LSM6, LSM6 homolog, U6 small nuclear RNA and mRNA degradation associated, Bos taurus

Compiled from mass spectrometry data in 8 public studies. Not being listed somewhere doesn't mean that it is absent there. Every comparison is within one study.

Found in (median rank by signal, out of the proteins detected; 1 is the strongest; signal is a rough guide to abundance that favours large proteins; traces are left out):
• oocytes [no. 580 of 840 (1 study)]
• testis [no. 1500 of 4400 (1 study)]
• submandibular gland [no. 1300 of 3100 (1 study)]
• anterior pituitary [no. 1700 of 3800 (1 study)]
• MDBK cells (Bos taurus with Caprine alphaherpesvirus 1) [no. 1500 of 3100 (1 study)]
• MDBK cells [no. 1600 of 3100 (1 study)]
• rumen epithelium [no. 1900 of 3000 (1 study)]
• kidney [no. 3000 of 5200 (1 study)]

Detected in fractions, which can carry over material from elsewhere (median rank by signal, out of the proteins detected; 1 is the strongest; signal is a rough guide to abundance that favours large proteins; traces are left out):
• endometrium, decellularized extracellular matrix [no. 470 of 1900 (1 study)]

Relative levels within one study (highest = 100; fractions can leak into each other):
• endometrium decellularized extracellular matrix 100, ovarian cortex decellularized extracellular matrix 71, oviduct decellularized extracellular matrix 47, ovarian medulla decellularized extracellular matrix 40

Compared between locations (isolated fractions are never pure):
• endometrium vs oviduct [Bos taurus decellularized extracellular matrix]: 2.1x higher (n=10)
• ovarian cortex vs ovarian medulla [Bos taurus decellularized extracellular matrix]: 1.8x higher (n=10)